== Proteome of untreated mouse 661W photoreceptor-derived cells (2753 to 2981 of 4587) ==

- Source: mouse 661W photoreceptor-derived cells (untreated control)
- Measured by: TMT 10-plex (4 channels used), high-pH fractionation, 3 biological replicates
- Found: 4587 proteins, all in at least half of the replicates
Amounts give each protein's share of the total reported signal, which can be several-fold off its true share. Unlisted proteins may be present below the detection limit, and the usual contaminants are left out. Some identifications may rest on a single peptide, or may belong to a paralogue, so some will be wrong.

- Taco1 Translational activator of cytochrome c oxidase 1: 43 ppm
- Tbc1d5 TBC1 domain family member 5: 43 ppm, found in 2 of 3
- Ndufa10 NADH dehydrogenase [ubiquinone] 1 alpha subcomplex subunit 10, mitochondrial: 43 ppm
- Ptgs2 Prostaglandin G/H synthase 2: 43 ppm
- Aqp1 Aquaporin-1: 43 ppm
- Ric8a Chaperone Ric-8A: 43 ppm
- Zng1 Zinc-regulated GTPase metalloprotein activator 1: 43 ppm
- Ano10 Anoctamin-10: 43 ppm, found in 2 of 3
- Vps52 Vacuolar protein sorting-associated protein 52 homolog: 43 ppm
- Ppp2r5a Serine/threonine-protein phosphatase 2A 56 kDa regulatory subunit alpha isoform: 43 ppm, found in 2 of 3
- Glrx Glutaredoxin-1: 43 ppm
- Mettl9 Protein-L-histidine N-pros-methyltransferase: 43 ppm
- Nbeal1 Neurobeachin-like 1: 43 ppm
- Nolc1 Nucleolar and coiled-body phosphoprotein 1: 43 ppm, found in 2 of 3
- Usp19 Ubiquitin carboxyl-terminal hydrolase 19: 43 ppm
- Polr2a DNA-directed RNA polymerase II subunit RPB1: 43 ppm
- Ublcp1 Ubiquitin-like domain-containing CTD phosphatase 1: 43 ppm
- Minpp1 Multiple inositol polyphosphate phosphatase 1: 43 ppm
- Anpep Aminopeptidase N: 43 ppm
- Plekho2 Pleckstrin homology domain-containing family O member 2: 43 ppm
- Ccdc50 Coiled-coil domain-containing protein 50: 42 ppm
- Bola1 BolA-like protein 1: 42 ppm
- Dazap1 DAZ-associated protein 1: 42 ppm
- Hnrnpa0 Heterogeneous nuclear ribonucleoprotein A0: 42 ppm
- Ampd3 AMP deaminase: 42 ppm, found in 2 of 3
- Setd3 Actin-histidine N-methyltransferase: 42 ppm
- Hmgn5 High mobility group nucleosome-binding domain-containing protein 5: 42 ppm
- Ppp2r3a 3222402P14Rik protein: 42 ppm, found in 2 of 3
- Eny2 Transcription and mRNA export factor ENY2: 42 ppm
- Bccip BRCA2 and CDKN1A-interacting protein: 42 ppm
- Haus6 HAUS augmin-like complex, subunit 6: 42 ppm
- Chlsn Cholesin: 42 ppm
- Hdac2 Histone deacetylase 2: 42 ppm
- Il6st Interleukin-6 receptor subunit beta: 42 ppm
- Sil1 Nucleotide exchange factor SIL1: 42 ppm
- Cnpy3 Protein canopy homolog 3: 42 ppm
- Sec14l1 SEC14-like protein 1: 42 ppm
- Myl6b Myosin light chain 6B: 42 ppm
- Nup160 Nuclear pore complex protein Nup160: 42 ppm
- Tm9sf3 Transmembrane 9 superfamily member 3: 42 ppm
- Lamtor3 Ragulator complex protein LAMTOR3: 42 ppm
- Akr1b10 Aldo-keto reductase family 1, member B10 (aldose reductase): 42 ppm
- Rpl37 Large ribosomal subunit protein eL37: 42 ppm, found in 2 of 3
- Ubqln4 Ubiquilin-4: 42 ppm
- Eif4e2 Eukaryotic translation initiation factor 4E type 2: 42 ppm
- Rras2 Ras-related protein R-Ras2: 42 ppm
- Atg16l1 Autophagy-related protein 16-1: 42 ppm
- Homer3 Homer protein homolog 3: 42 ppm, found in 2 of 3
- Atxn2l Ataxin-2-like protein: 41 ppm, found in 2 of 3
- Fez2 Fasciculation and elongation protein zeta-2: 41 ppm
- Cert1 Ceramide transfer protein: 41 ppm
- Snrpa U1 small nuclear ribonucleoprotein A: 41 ppm
- Ncbp2 Nuclear cap-binding protein subunit 2: 41 ppm
- Cdc37l1 Hsp90 co-chaperone Cdc37-like 1: 41 ppm
- Slc27a4 Long-chain fatty acid transport protein 4: 41 ppm
- Mfge8 Lactadherin: 41 ppm
- Rad23a Rad23a protein: 41 ppm, found in 2 of 3
- Dcaf7 DDB1- and CUL4-associated factor 7: 41 ppm
- Sestd1 SEC14 domain and spectrin repeat-containing protein 1: 41 ppm
- Znfx1 NFX1-type zinc finger-containing protein 1: 41 ppm
- Swi5 DNA repair protein SWI5 homolog: 41 ppm, found in 2 of 3
- Mical1 [F-actin]-monooxygenase MICAL1: 41 ppm
- Rragb Ras-related GTP-binding protein B: 41 ppm, found in 2 of 3
- Ciao3 Cytosolic iron-sulfur assembly component 3: 41 ppm
- Fam114a2 Protein FAM114A2: 41 ppm
- Htatsf1 17S U2 SnRNP complex component HTATSF1: 41 ppm, found in 2 of 3
- Mtco2 Cytochrome c oxidase subunit 2: 41 ppm
- Apbb2 Amyloid beta precursor protein binding family B member 2: 41 ppm, found in 2 of 3
- Htra1 Serine protease HTRA1: 41 ppm
- Unc119 Protein unc-119 homolog A: 41 ppm
- Crtap Cartilage-associated protein: 41 ppm, found in 2 of 3
- Tor1b Torsin-1B: 41 ppm
- Mis12 Protein MIS12 homolog: 41 ppm
- Akap8 A-kinase anchor protein 8: 41 ppm
- Cbr4 3-oxoacyl-[acyl-carrier-protein] reductase: 41 ppm
- Gatd1 Glutamine amidotransferase-like class 1 domain-containing protein 1: 40 ppm
- Mkln1 Muskelin: 40 ppm
- Gopc Golgi-associated PDZ and coiled-coil motif-containing protein: 40 ppm, found in 2 of 3
- Epn1 Epsin-1: 40 ppm
- Ccdc91 Coiled-coil domain-containing protein 91: 40 ppm
- Gga2 ADP-ribosylation factor-binding protein GGA2: 40 ppm
- Septin10 Septin-10: 40 ppm
- Chkb Choline/ethanolamine kinase: 40 ppm, found in 2 of 3
- Tmtc3 Protein O-mannosyl-transferase TMTC3: 40 ppm, found in 2 of 3
- Rin1 Ras and Rab interactor 1: 40 ppm
- Pts 6-pyruvoyl tetrahydrobiopterin synthase: 40 ppm
- Mug1 Murinoglobulin-1: 40 ppm
- Ppp2cb Serine/threonine-protein phosphatase 2A catalytic subunit beta isoform: 40 ppm, found in 2 of 3
- Eno2 Gamma-enolase: 40 ppm
- Ppih Peptidyl-prolyl cis-trans isomerase H: 40 ppm, found in 2 of 3
- Celf1 CUGBP Elav-like family member 1: 40 ppm, found in 2 of 3
- Hdhd2 Haloacid dehalogenase-like hydrolase domain-containing protein 2: 40 ppm
- Llgl1 Lethal(2) giant larvae protein homolog 1: 40 ppm
- Poglut3 Protein O-glucosyltransferase 3: 40 ppm
- Angel2 Protein angel homolog 2: 40 ppm
- Spg21 Maspardin: 40 ppm
- Prkd2 Serine/threonine-protein kinase D2: 40 ppm
- Ubl7 Ubiquitin-like protein 7: 40 ppm
- Mycbp c-Myc-binding protein: 40 ppm, found in 2 of 3
- Cnot4 CCR4-NOT transcription complex subunit 4: 40 ppm
- Tbc1d23 TBC1 domain family member 23: 40 ppm, found in 2 of 3
- Mtmr12 Myotubularin-related protein 12: 40 ppm
- Osbpl9 Oxysterol-binding protein-related protein 9: 40 ppm, found in 2 of 3
- Tmem87a Transmembrane protein 87A: 40 ppm, found in 2 of 3
- Bst2 Bone marrow stromal antigen 2: 39 ppm
- Polr2g DNA-directed RNA polymerase II subunit RPB7: 39 ppm, found in 2 of 3
- Git2 ARF GTPase-activating protein GIT2: 39 ppm
- Sppl2a Signal peptide peptidase-like 2A: 39 ppm, found in 2 of 3
- Arsa Arylsulfatase A: 39 ppm
- Arrb1 Beta-arrestin-1: 39 ppm
- Snrnp40 U5 small nuclear ribonucleoprotein 40 kDa protein: 39 ppm
- Arhgap5 Rho GTPase-activating protein 5: 39 ppm
- Steap3 Metalloreductase STEAP3: 39 ppm
- Nckipsd NCK-interacting protein with SH3 domain: 39 ppm
- Rimoc1 RAB7A-interacting MON1-CCZ1 complex subunit 1: 39 ppm
- Nagk N-acetyl-D-glucosamine kinase: 39 ppm
- Acbd6 Acyl-CoA-binding domain-containing protein 6: 39 ppm
- Med22 Mediator of RNA polymerase II transcription subunit 22: 39 ppm
- Gins4 DNA replication complex GINS protein SLD5: 39 ppm
- Sepsecs O-phosphoseryl-tRNA(Sec) selenium transferase: 39 ppm, found in 2 of 3
- Sumo2 Small ubiquitin-related modifier 2: 39 ppm
- Methig1 Methyltransferase hypoxia-inducible domain-containing 1: 39 ppm
- Commd6 COMM domain-containing protein 6: 39 ppm
- Srsf4 Serine/arginine-rich splicing factor 4: 39 ppm, found in 2 of 3
- Dock6 Dedicator of cytokinesis protein 6: 39 ppm
- Ech1 Delta(3,5)-Delta(2,4)-dienoyl-CoA isomerase, mitochondrial: 39 ppm
- Cers5 Ceramide synthase 5: 39 ppm, found in 2 of 3
- Abhd6 Monoacylglycerol lipase ABHD6: 39 ppm
- Rpl31 Large ribosomal subunit protein eL31: 39 ppm
- Abraxas2 BRISC complex subunit Abraxas 2: 39 ppm, found in 2 of 3
- Prkdc DNA-dependent protein kinase catalytic subunit: 38 ppm
- Pcid2 PCI domain-containing protein 2: 38 ppm
- Irf2bp2 Interferon regulatory factor 2-binding protein 2: 38 ppm
- Vps51 Vacuolar protein sorting-associated protein 51 homolog: 38 ppm
- Bcl10 B-cell lymphoma/leukemia 10: 38 ppm
- Dhrs13 Dehydrogenase/reductase SDR family member 13: 38 ppm
- Rbbp5 Retinoblastoma-binding protein 5: 38 ppm
- Lsm4 U6 snRNA-associated Sm-like protein LSm4: 38 ppm
- Luc7l Putative RNA-binding protein Luc7-like 1: 38 ppm
- Mbd3 Methyl-CpG-binding domain protein 3: 38 ppm
- Aldh1a1 Aldehyde dehydrogenase 1A1: 38 ppm
- Slc44a1 Choline transporter-like protein 1: 38 ppm
- Washc1 WASH complex subunit 1: 38 ppm
- Fbxo22 F-box only protein 22: 38 ppm
- Pltp Phospholipid transfer protein: 38 ppm
- Dad1 Dolichyl-diphosphooligosaccharide--protein glycosyltransferase subunit DAD1: 38 ppm, found in 2 of 3
- Isca2 Iron-sulfur cluster assembly 2 homolog, mitochondrial: 38 ppm, found in 2 of 3
- Nup85 Nuclear pore complex protein Nup85: 38 ppm, found in 2 of 3
- Tmem65 Transmembrane protein 65: 38 ppm
- Atp7a Copper-transporting ATPase 1: 38 ppm, found in 2 of 3
- Nmt2 Glycylpeptide N-tetradecanoyltransferase 2: 38 ppm, found in 2 of 3
- Mid1 E3 ubiquitin-protein ligase Midline-1: 38 ppm
- Gabarapl2 Gamma-aminobutyric acid receptor-associated protein-like 2: 38 ppm
- Ergic2 Endoplasmic reticulum-Golgi intermediate compartment protein 2: 38 ppm
- Araf Serine/threonine-protein kinase A-Raf: 38 ppm
- Rab11fip5 Rab11 family-interacting protein 5: 38 ppm
- Smad5 Mothers against decapentaplegic homolog 5: 38 ppm, found in 2 of 3
- Xxylt1 Xyloside xylosyltransferase 1: 38 ppm
- Rab4a Ras-related protein Rab-4A: 38 ppm
- Gbp2 Guanylate-binding protein 2: 37 ppm
- Lipa Lysosomal acid lipase/cholesteryl ester hydrolase: 37 ppm
- Ube2v1 Ubiquitin-conjugating enzyme E2 variant 1: 37 ppm, found in 2 of 3
- Inf2 Inverted formin-2: 37 ppm, found in 2 of 3
- Drap1 Dr1-associated corepressor: 37 ppm, found in 2 of 3
- Fnbp1l Formin-binding protein 1-like: 37 ppm
- Tnip1 TNFAIP3-interacting protein 1: 37 ppm, found in 2 of 3
- Dhx36 ATP-dependent DNA/RNA helicase DHX36: 37 ppm
- Nt5c3a Cytosolic 5'-nucleotidase 3A: 37 ppm
- Ptprk Receptor-type tyrosine-protein phosphatase kappa: 37 ppm
- Usp34 Ubiquitin carboxyl-terminal hydrolase 34: 37 ppm, found in 2 of 3
- Edf1 Endothelial differentiation-related factor 1: 37 ppm
- H60b Histocompatibility antigen 60b: 37 ppm
- Ephb4 Ephrin type-B receptor 4: 37 ppm, found in 2 of 3
- Cd276 CD276 antigen: 37 ppm, found in 2 of 3
- Q9CRC3 UPF0235 protein C15orf40 homolog: 37 ppm
- Lbp Lipopolysaccharide-binding protein: 37 ppm, found in 2 of 3
- Cyp39a1 24-hydroxycholesterol 7-alpha-hydroxylase: 37 ppm, found in 2 of 3
- Pelo Protein pelota homolog: 37 ppm
- Znrd2 Protein ZNRD2: 37 ppm
- Tax1bp1 Tax1-binding protein 1 homolog: 37 ppm
- Trmt10c tRNA methyltransferase 10 homolog C: 37 ppm
- Cisd3 CDGSH iron-sulfur domain-containing protein 3, mitochondrial: 37 ppm, found in 2 of 3
- Eif2b5 Translation initiation factor eIF2B subunit epsilon: 37 ppm
- Kif2a Kinesin-like protein KIF2A: 37 ppm, found in 2 of 3
- Qtrt2 Queuine tRNA-ribosyltransferase accessory subunit 2: 37 ppm, found in 2 of 3
- Stxbp4 Syntaxin-binding protein 4: 37 ppm, found in 2 of 3
- Nrp1 Neuropilin-1: 37 ppm
- Ehbp1 EH domain-binding protein 1: 37 ppm
- Hnrnpc Heterogeneous nuclear ribonucleoproteins C1/C2: 36 ppm
- Plscr1 Phospholipid scramblase 1: 36 ppm
- Upf3b UPF3 regulator of nonsense transcripts homolog B (yeast): 36 ppm, found in 2 of 3
- Myd88 Myeloid differentiation primary response protein MyD88: 36 ppm
- Coa7 Cytochrome c oxidase assembly factor 7: 36 ppm, found in 2 of 3
- Nudt4 Diphosphoinositol polyphosphate phosphohydrolase 2: 36 ppm
- Sod1 Superoxide dismutase [Cu-Zn]: 36 ppm
- Prkci Protein kinase C iota type: 36 ppm
- Polr1d DNA-directed RNA polymerases I and III subunit RPAC2: 36 ppm, found in 2 of 3
- Tut7 Terminal uridylyltransferase 7: 36 ppm
- Mtfr1l Mitochondrial fission regulator 1-like: 36 ppm
- Mtx1 Metaxin-1: 36 ppm
- Kif3a Kinesin-like protein KIF3A: 36 ppm
- Dhx30 ATP-dependent RNA helicase DHX30: 36 ppm
- Smpd2 Sphingomyelin phosphodiesterase 2: 36 ppm
- Nup88 Nuclear pore complex protein Nup88: 36 ppm
- Pdhx Pyruvate dehydrogenase protein X component, mitochondrial: 36 ppm
- Rpl29 Large ribosomal subunit protein eL29: 36 ppm
- Odr4 Protein odr-4 homolog: 36 ppm
- Mob2 MOB kinase activator 2: 36 ppm, found in 2 of 3
- Ptbp3 Polypyrimidine tract-binding protein 3: 36 ppm
- Gcsh Glycine cleavage system H protein, mitochondrial: 36 ppm, found in 2 of 3
- Nubp1 Cytosolic Fe-S cluster assembly factor NUBP1: 36 ppm
- Nufip2 FMR1-interacting protein NUFIP2: 36 ppm, found in 2 of 3
- Zc3h18 Zinc finger CCCH domain-containing protein 18: 36 ppm, found in 2 of 3
- Srp9 Signal recognition particle 9 kDa protein: 36 ppm, found in 2 of 3
- Rad51b DNA repair protein RAD51 homolog 2: 36 ppm
- Rufy1 RUN and FYVE domain-containing protein 1: 36 ppm
- Bnip1 Vesicle transport protein SEC20: 36 ppm, found in 2 of 3
- Grhpr Glyoxylate reductase/hydroxypyruvate reductase: 36 ppm
- Haus1 HAUS augmin-like complex subunit 1: 36 ppm
- Hsd17b8 (3R)-3-hydroxyacyl-CoA dehydrogenase: 36 ppm
- Plxna1 Plexin-A1: 36 ppm
- Gbe1 1,4-alpha-glucan-branching enzyme: 36 ppm
- Hagh Hydroxyacylglutathione hydrolase, mitochondrial: 36 ppm
- Igf1r Insulin-like growth factor 1 receptor: 36 ppm
- Dars2 Aspartate--tRNA ligase, mitochondrial: 36 ppm
- Ctnnbl1 Beta-catenin-like protein 1: 36 ppm
- Hars2 Histidine--tRNA ligase, mitochondrial: 36 ppm
- Abcb1b ATP-dependent translocase ABCB1: 36 ppm
- Mapkapk2 MAP kinase-activated protein kinase 2: 36 ppm, found in 2 of 3